SCG2 (Secretogranin-2), Sus scrofa [Q5FZP5]

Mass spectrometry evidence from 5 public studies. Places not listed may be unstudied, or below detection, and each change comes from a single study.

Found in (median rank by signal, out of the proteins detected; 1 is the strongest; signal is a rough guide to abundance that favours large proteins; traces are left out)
adenohypophysis [#15 of 2600 (1 study)]
anterior pituitary cells [#320 of 6400 (1 study)]
cerebrospinal fluid [#130 of 740 (1 study)]
cerebral cortex [#840 of 4600 (1 study)]
pancreas [#1200 of 6500 (2 studies)]
caudate nucleus [#1200 of 5100 (1 study)]